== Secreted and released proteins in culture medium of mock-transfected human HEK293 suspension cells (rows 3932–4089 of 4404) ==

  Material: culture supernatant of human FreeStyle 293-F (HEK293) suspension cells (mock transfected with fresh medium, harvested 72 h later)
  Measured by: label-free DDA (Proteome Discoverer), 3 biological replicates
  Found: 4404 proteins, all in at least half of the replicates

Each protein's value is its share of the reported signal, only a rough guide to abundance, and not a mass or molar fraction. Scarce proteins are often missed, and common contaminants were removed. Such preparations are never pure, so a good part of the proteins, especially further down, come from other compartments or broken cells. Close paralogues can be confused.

3932. ABCB10 ATP-binding cassette sub-family B member 10, mitochondrial [Q9NRK6] | 2.1 ppm, seen in 2 of 3, annotated in: mitochondrion
3933. CERS2 Ceramide synthase 2 [Q96G23] | 2.1 ppm, seen in 2 of 3, annotated in: endoplasmic reticulum
3934. GGA2 ADP-ribosylation factor-binding protein GGA2 [Q9UJY4] | 2.1 ppm, annotated in: Golgi and endosome membrane
3935. OSBPL2 Oxysterol-binding protein [A0A2R8Y690] | 2.1 ppm
3936. YY1 Transcriptional repressor protein YY1 [P25490] | 2.1 ppm, annotated in: nucleus
3937. KIF1B Kinesin family member 1Bbeta isoform II [Q4R9M9] | 2.1 ppm
3938. NT5DC3 5'-nucleotidase domain-containing protein 3 [Q86UY8] | 2.1 ppm
3939. C1orf50 Uncharacterized protein C1orf50 [Q9BV19] | 2.1 ppm, seen in 2 of 3
3940. PDIA5 Protein disulfide-isomerase A5 [Q14554] | 2.1 ppm, annotated in: endoplasmic reticulum
3941. DERL2 Derlin-2 [Q9GZP9] | 2.1 ppm, seen in 2 of 3, annotated in: endoplasmic reticulum
3942. APC Adenomatous polyposis coli protein [P25054] | 2.1 ppm, annotated in: cell junction and adherens junction
3943. TBL3 Transducin beta-like protein 3 [Q12788] | 2.1 ppm, seen in 2 of 3, annotated in: nucleus and nucleolus
3944. QRSL1 Glutamyl-tRNA(Gln) amidotransferase subunit A, mitochondrial [Q9H0R6] | 2.1 ppm, annotated in: mitochondrion
3945. CYP51A1 Lanosterol 14-alpha demethylase [Q16850] | 2 ppm, annotated in: endoplasmic reticulum and microsome membrane
3946. GMPR GMP reductase 1 [P36959] | 2 ppm
3947. COQ9 Ubiquinone biosynthesis protein COQ9, mitochondrial [O75208] | 2 ppm, seen in 2 of 3, annotated in: mitochondrion
3948. AVL9 Late secretory pathway protein AVL9 homolog [B8ZZW5] | 2 ppm
3949. KAT7 Histone acetyltransferase KAT7 [O95251] | 2 ppm, annotated in: nucleus and chromosome
3950. TRAPPC6B Trafficking protein particle complex subunit 6B [Q86SZ2] | 2 ppm, annotated in: Golgi and endoplasmic reticulum
3951. ATXN3 Ubiquitinyl hydrolase 1 [G3V3R7] | 2 ppm
3952. CDC34 Ubiquitin-conjugating enzyme E2 R1 [P49427] | 2 ppm, annotated in: cytoplasm and nucleus
3953. MRPL3 Large ribosomal subunit protein uL3m [P09001] | 2 ppm, seen in 2 of 3, annotated in: mitochondrion
3954. MRPL28 Large ribosomal subunit protein bL28m [Q13084] | 2 ppm, annotated in: mitochondrion
3955. NEK7 Serine/threonine-protein kinase Nek7 [Q8TDX7] | 2 ppm, annotated in: nucleus and cytoplasm
3956. NDUFS5 NADH dehydrogenase [ubiquinone] iron-sulfur protein 5 [O43920] | 2 ppm, seen in 2 of 3, annotated in: mitochondrion
3957. POLR3D DNA-directed RNA polymerase III subunit RPC4 [P05423] | 2 ppm, annotated in: nucleus
3958. NHSL3 NHS-like protein 3 [Q9P206] | 2 ppm
3959. ZCCHC3 Zinc finger CCHC domain-containing protein 3 [Q9NUD5] | 2 ppm, seen in 2 of 3, annotated in: cytoplasm
3960. SIRT1 NAD-dependent protein deacetylase sirtuin-1 [Q96EB6] | 2 ppm, annotated in: nucleus and pml body
3961. GOLGA5 Golgin subfamily A member 5 [Q8TBA6] | 2 ppm, annotated in: Golgi
3962. SLC4A7 Anion exchange protein [H7C3C4] | 2 ppm
3963. L2HGDH L-2-hydroxyglutarate dehydrogenase, mitochondrial [Q9H9P8] | 2 ppm, seen in 2 of 3, annotated in: mitochondrion
3964. SMG9 Nonsense-mediated mRNA decay factor SMG9 [Q9H0W8] | 2 ppm
3965. ASF1B Histone chaperone ASF1B [Q9NVP2] | 2 ppm, annotated in: nucleus and cytoplasm
3966. TRIM47 E3 ubiquitin-protein ligase TRIM47 [Q96LD4] | 2 ppm, seen in 2 of 3, annotated in: cytoplasm and nucleus
3967. CDK8 Cyclin-dependent kinase 8 [P49336] | 2 ppm, seen in 2 of 3, annotated in: nucleus
3968. MNAT1 CDK-activating kinase assembly factor MAT1 [P51948] | 2 ppm, annotated in: nucleus
3969. GRAMD1A Protein Aster-A [Q96CP6] | 2 ppm, annotated in: endoplasmic reticulum and cell membrane
3970. ALDH4A1 Delta-1-pyrroline-5-carboxylate dehydrogenase, mitochondrial [P30038] | 2 ppm, seen in 2 of 3, annotated in: mitochondrion
3971. C12orf45 NOP protein chaperone 1 [A0A087WT30] | 2 ppm
3972. ZFC3H1 Zinc finger C3H1 domain-containing protein [O60293] | 2 ppm, seen in 2 of 3, annotated in: nucleus
3973. PAN2 PAN2-PAN3 deadenylation complex catalytic subunit PAN2 [Q504Q3] | 2 ppm, annotated in: cytoplasm and p-body
3974. CIZ1 Cip1-interacting zinc finger protein [F5H2X7] | 2 ppm
3975. SLC7A1 High affinity cationic amino acid transporter 1 [P30825] | 1.9 ppm, annotated in: cell membrane
3976. NCSTN Nicastrin [Q92542] | 1.9 ppm, annotated in: membrane and cytoplasmic vesicle membrane
3977. NDUFAF4 NADH dehydrogenase [ubiquinone] 1 alpha subcomplex assembly factor 4 [Q9P032] | 1.9 ppm, seen in 2 of 3, annotated in: mitochondrion and membrane
3978. CTTNBP2NL CTTNBP2 N-terminal-like protein [Q9P2B4] | 1.9 ppm, seen in 2 of 3, annotated in: cell projection and lamellipodium
3979. CYB5R1 NADH-cytochrome b5 reductase 1 [Q9UHQ9] | 1.9 ppm, seen in 2 of 3, annotated in: membrane
3980. ELMOD2 ELMO domain-containing protein 2 [Q8IZ81] | 1.9 ppm
3981. WDR7 WD repeat-containing protein 7 [Q9Y4E6] | 1.9 ppm
3982. XPC DNA repair protein complementing XP-C cells [Q01831] | 1.9 ppm, seen in 2 of 3, annotated in: nucleus and chromosome
3983. ETHE1 Persulfide dioxygenase ETHE1, mitochondrial [M0QXB5] | 1.9 ppm
3984. NOL11 Nucleolar protein 11 [Q9H8H0] | 1.9 ppm, annotated in: nucleus and nucleolus
3985. CAMK1D Calcium/calmodulin-dependent protein kinase type 1D [A0A087WUR6] | 1.9 ppm
3986. DIMT1 rRNA adenine N(6)-methyltransferase [A0A0C4DGB1] | 1.9 ppm, seen in 2 of 3
3987. HEATR1 HEAT repeat-containing protein 1 [Q5T3Q7] | 1.9 ppm
3988. EMC2 ER membrane protein complex subunit 2 [Q15006] | 1.9 ppm, annotated in: endoplasmic reticulum
3989. GGACT Gamma-glutamylaminecyclotransferase [Q9BVM4] | 1.9 ppm
3990. FHL2 Four and a half LIM domains protein 2 [Q14192] | 1.9 ppm, seen in 2 of 3, annotated in: cytoplasm and nucleus
3991. UTP20 Small subunit processome component 20 homolog [O75691] | 1.9 ppm, annotated in: nucleus and nucleolus
3992. PPOX Protoporphyrinogen oxidase [P50336] | 1.9 ppm, annotated in: mitochondrion
3993. SNTB1 Beta-1-syntrophin [Q13884] | 1.9 ppm, annotated in: cell membrane and sarcolemma
3994. COX20 Cytochrome c oxidase assembly protein COX20, mitochondrial [Q5RI15] | 1.9 ppm, annotated in: mitochondrion
3995. POLR2D DNA-directed RNA polymerase II subunit RPB4 [O15514] | 1.9 ppm, annotated in: nucleus
3996. MRPL10 Large ribosomal subunit protein uL10m [Q7Z7H8] | 1.9 ppm, annotated in: mitochondrion
3997. TP53 Cellular tumor antigen p53 [A0A0U1RQC9] | 1.9 ppm
3998. PALS1 Protein PALS1 [Q8N3R9] | 1.9 ppm, annotated in: Golgi and cell membrane
3999. YOD1 Ubiquitin thioesterase OTU1 [Q5VVQ6] | 1.9 ppm, annotated in: cytoplasm
4000. GTF3C2 General transcription factor 3C polypeptide 2 [Q8WUA4] | 1.9 ppm, seen in 2 of 3, annotated in: nucleus
4001. RPUSD3 Mitochondrial mRNA pseudouridine synthase RPUSD3 [Q6P087] | 1.9 ppm, annotated in: mitochondrion
4002. DDX49 Probable ATP-dependent RNA helicase DDX49 [Q9Y6V7] | 1.9 ppm, annotated in: nucleus and nucleolus
4003. PRSS12 Neurotrypsin [P56730] | 1.9 ppm, annotated in: secreted
4004. WDR75 WD repeat-containing protein 75 [Q8IWA0] | 1.8 ppm, annotated in: nucleus and nucleolus
4005. GPATCH8 G patch domain-containing protein 8 [Q9UKJ3] | 1.8 ppm, seen in 2 of 3
4006. TBCC Tubulin-specific chaperone C [Q15814] | 1.8 ppm, annotated in: cytoplasm
4007. MAGED1 Melanoma-associated antigen D1 [Q9Y5V3] | 1.8 ppm, seen in 2 of 3, annotated in: cytoplasm and cell membrane
4008. DAXX Death domain-associated protein 6 [Q9UER7] | 1.8 ppm, seen in 2 of 3, annotated in: cytoplasm and nucleus
4009. NOL9 Polynucleotide 5'-hydroxyl-kinase NOL9 [Q5SY16] | 1.8 ppm, annotated in: nucleus and nucleolus
4010. ATP5F1D ATP synthase F(1) complex subunit delta, mitochondrial [P30049] | 1.8 ppm, seen in 2 of 3, annotated in: mitochondrion
4011. TOMM6 Mitochondrial import receptor subunit TOM6 homolog [Q96B49] | 1.8 ppm, annotated in: mitochondrion
4012. PCYT1A Choline-phosphate cytidylyltransferase A [P49585] | 1.8 ppm, seen in 2 of 3, annotated in: cytoplasm and cytosol
4013. SERPINA5 Plasma serine protease inhibitor [P05154] | 1.8 ppm, annotated in: secreted and extracellular space
4014. HDAC3 Histone deacetylase 3 [O15379] | 1.8 ppm, annotated in: nucleus and chromosome
4015. LOC101060521 DNA-directed RNA polymerase III subunit RPC5 [A0A0C4DH01] | 1.8 ppm
4016. RPTOR Regulatory-associated protein of mTOR [Q8N122] | 1.8 ppm, seen in 2 of 3, annotated in: lysosome and cytoplasm
4017. CLP1 Polyribonucleotide 5'-hydroxyl-kinase Clp1 [Q92989] | 1.8 ppm, annotated in: nucleus
4018. BORCS6 BLOC-1-related complex subunit 6 [Q96GS4] | 1.8 ppm, seen in 2 of 3, annotated in: lysosome
4019. F5H5P2 2-oxoisovalerate dehydrogenase subunit alpha | 1.8 ppm
4020. EIF1B Eukaryotic translation initiation factor 1b [O60739] | 1.8 ppm
4021. CCDC137 Coiled-coil domain-containing protein 137 [Q6PK04] | 1.8 ppm, annotated in: chromosome
4022. NDUFA10 NADH dehydrogenase [ubiquinone] 1 alpha subcomplex subunit 10, mitochondrial [O95299] | 1.8 ppm, annotated in: mitochondrion
4023. GATB Glutamyl-tRNA(Gln) amidotransferase subunit B, mitochondrial [O75879] | 1.8 ppm, annotated in: mitochondrion
4024. TMEM126A Transmembrane protein 126A [Q9H061] | 1.8 ppm, annotated in: mitochondrion
4025. DOLPP1 Dolichyldiphosphatase 1 [Q86YN1] | 1.8 ppm, seen in 2 of 3, annotated in: endoplasmic reticulum
4026. PDE5A cGMP-specific 3',5'-cyclic phosphodiesterase [O76074] | 1.8 ppm
4027. CCDC58 Coiled-coil domain-containing protein 58 [C9JQ41] | 1.8 ppm
4028. BPTF Nucleosome-remodeling factor subunit BPTF [F5GXF5] | 1.8 ppm, seen in 2 of 3
4029. HSP90AA4P Putative heat shock protein HSP 90-alpha A4 [Q58FG1] | 1.8 ppm, annotated in: cytoplasm
4030. DHX40 Probable ATP-dependent RNA helicase DHX40 [Q8IX18] | 1.7 ppm, seen in 2 of 3
4031. SNX18 Sorting nexin-18 [Q96RF0] | 1.7 ppm, annotated in: endomembrane system and endosome membrane
4032. TMEM87A Transmembrane protein 87A [Q8NBN3] | 1.7 ppm, seen in 2 of 3, annotated in: cell membrane and Golgi
4033. MPZL1 Myelin protein zero-like protein 1 [O95297] | 1.7 ppm, seen in 2 of 3, annotated in: membrane
4034. UQCR10 Cytochrome b-c1 complex subunit 9 [Q9UDW1] | 1.7 ppm, seen in 2 of 3, annotated in: mitochondrion
4035. DSCR3 Vacuolar protein sorting-associated protein 26C [A8MTY9] | 1.7 ppm
4036. KIF14 Kinesin-like protein KIF14 [Q15058] | 1.7 ppm, annotated in: nucleus and cytoplasm
4037. GOLPH3 Golgi phosphoprotein 3 [Q9H4A6] | 1.7 ppm, annotated in: Golgi and mitochondrion
4038. NANP N-acylneuraminate-9-phosphatase [Q8TBE9] | 1.7 ppm
4039. MIS18A Protein Mis18-alpha [Q9NYP9] | 1.7 ppm, annotated in: nucleus and chromosome
4040. HSD17B8 (3R)-3-hydroxyacyl-CoA dehydrogenase [Q92506] | 1.7 ppm, annotated in: mitochondrion
4041. TM9SF2 Transmembrane 9 superfamily member 2 [Q99805] | 1.7 ppm, annotated in: endosome membrane and Golgi
4042. C1orf198 Uncharacterized protein C1orf198 [Q9H425] | 1.7 ppm, seen in 2 of 3, annotated in: cytoplasm
4043. LRP6 Low-density lipoprotein receptor-related protein 6 [O75581] | 1.7 ppm, seen in 2 of 3, annotated in: cell membrane and endoplasmic reticulum
4044. GOPC Golgi-associated PDZ and coiled-coil motif-containing protein [Q9HD26] | 1.7 ppm, annotated in: cytoplasm and Golgi
4045. SLC25A20 Mitochondrial carnitine/acylcarnitine carrier protein [O43772] | 1.7 ppm, seen in 2 of 3, annotated in: mitochondrion
4046. SDF2L1 Stromal cell-derived factor 2-like protein 1 [Q9HCN8] | 1.7 ppm, annotated in: endoplasmic reticulum
4047. RHOT1 Mitochondrial Rho GTPase [H7BXZ6] | 1.7 ppm, seen in 2 of 3
4048. ZC3H7A Zinc finger CCCH domain-containing protein 7A [Q8IWR0] | 1.7 ppm, annotated in: nucleus
4049. HAX1 HCLS1-associated protein X-1 [O00165] | 1.7 ppm, annotated in: mitochondrion and endoplasmic reticulum
4050. TTF2 Transcription termination factor 2 [Q9UNY4] | 1.7 ppm, annotated in: cytoplasm and nucleus
4051. NDUFS8 NADH dehydrogenase [ubiquinone] iron-sulfur protein 8, mitochondrial [O00217] | 1.7 ppm, seen in 2 of 3, annotated in: mitochondrion
4052. BLOC1S1 Biogenesis of lysosome-related organelles complex 1 subunit 1 [P78537] | 1.7 ppm, annotated in: mitochondrion and cytoplasm
4053. ATAD1 Outer mitochondrial transmembrane helix translocase [Q8NBU5] | 1.7 ppm, seen in 2 of 3, annotated in: mitochondrion and peroxisome
4054. XRN1 5'-3' exoribonuclease 1 [Q8IZH2] | 1.6 ppm, annotated in: cytoplasm
4055. TMX4 Thioredoxin-related transmembrane protein 4 [Q9H1E5] | 1.6 ppm, annotated in: nucleus and endoplasmic reticulum
4056. BRAP BRCA1-associated protein [J3KNN7] | 1.6 ppm
4057. STEEP1 STING ER exit protein [Q9H5V9] | 1.6 ppm, seen in 2 of 3, annotated in: cytoplasm and endoplasmic reticulum
4058. CENPV Centromere protein V [Q7Z7K6] | 1.6 ppm, seen in 2 of 3, annotated in: chromosome and centromere
4059. ORC5 Origin recognition complex subunit 5 [O43913] | 1.6 ppm, annotated in: nucleus and chromosome
4060. MYL6B Myosin light chain 6B [F8W1I5] | 1.6 ppm
4061. ASAP1 Arf-GAP with SH3 domain, ANK repeat and PH domain-containing protein 1 [Q9ULH1] | 1.6 ppm, annotated in: cytoplasm and membrane
4062. ATP5ME ATP synthase F(0) complex subunit e, mitochondrial [P56385] | 1.6 ppm, annotated in: mitochondrion
4063. MB21D2 Nucleotidyltransferase MB21D2 [Q8IYB1] | 1.6 ppm
4064. KRR1 KRR1 small subunit processome component homolog [Q13601] | 1.6 ppm, annotated in: nucleus and nucleolus
4065. SYNE2 Nesprin-2 [Q8WXH0] | 1.6 ppm, seen in 2 of 3, annotated in: nucleus and sarcoplasmic reticulum membrane
4066. SPP1 Osteopontin [D6R9C5] | 1.6 ppm, seen in 2 of 3
4067. YIPF4 Protein YIPF4 [Q9BSR8] | 1.6 ppm, seen in 2 of 3, annotated in: Golgi
4068. SBF1 Myotubularin-related protein 5 [O95248] | 1.6 ppm, annotated in: cytoplasm and perinuclear region
4069. TTK Dual specificity protein kinase TTK [P33981] | 1.6 ppm, seen in 2 of 3
4070. SCAF11 Protein SCAF11 [Q99590] | 1.6 ppm, annotated in: nucleus
4071. ARL5B ADP-ribosylation factor-like protein 5B [Q96KC2] | 1.6 ppm
4072. ANLN Anillin [Q9NQW6] | 1.6 ppm, seen in 2 of 3, annotated in: nucleus and cytoplasm
4073. TM9SF4 Transmembrane 9 superfamily member [A0A0C4DFM1] | 1.6 ppm
4074. MRPS17 Small ribosomal subunit protein uS17m [Q9Y2R5] | 1.6 ppm, annotated in: mitochondrion
4075. PAK1IP1 p21-activated protein kinase-interacting protein 1 [Q9NWT1] | 1.6 ppm, seen in 2 of 3, annotated in: nucleus and nucleolus
4076. TRMT10A tRNA methyltransferase 10 homolog A [Q8TBZ6] | 1.6 ppm, annotated in: nucleus and nucleolus
4077. RNF126 RING-type E3 ubiquitin transferase [K7EIY6] | 1.6 ppm, seen in 2 of 3
4078. CWC22 Pre-mRNA-splicing factor CWC22 homolog [B7WP74] | 1.6 ppm
4079. TCP11L1 T-complex protein 11-like protein 1 [Q9NUJ3] | 1.6 ppm
4080. NOL7 U3 small nucleolar RNA-associated protein NOL7 [Q9UMY1] | 1.6 ppm, annotated in: nucleus and nucleolus
4081. DACH1 Dachshund homolog 1 [Q9UI36] | 1.6 ppm, seen in 2 of 3, annotated in: nucleus
4082. STK38 Serine/threonine-protein kinase 38 [Q15208] | 1.6 ppm, seen in 2 of 3, annotated in: nucleus and cytoplasm
4083. CC2D1A Coiled-coil and C2 domain-containing protein 1A [Q6P1N0] | 1.6 ppm, seen in 2 of 3, annotated in: cytoplasm and nucleus
4084. PRPF39 Pre-mRNA-processing factor 39 [Q86UA1] | 1.6 ppm, annotated in: nucleus
4085. SMAD5 Mothers against decapentaplegic homolog 5 [Q99717] | 1.6 ppm, seen in 2 of 3, annotated in: cytoplasm and nucleus
4086. IDS Iduronate 2-sulfatase (Hunter syndrome), isoform CRA_e [B3KWA1] | 1.5 ppm, seen in 2 of 3
4087. LUZP1 Leucine zipper protein 1 [Q86V48] | 1.5 ppm, annotated in: cytoplasm and cytoskeleton
4088. RIPK1 Receptor-interacting serine/threonine-protein kinase 1 [Q13546] | 1.5 ppm, annotated in: cytoplasm and cell membrane
4089. NKAP NF-kappa-B-activating protein [A0A494C050] | 1.5 ppm, seen in 2 of 3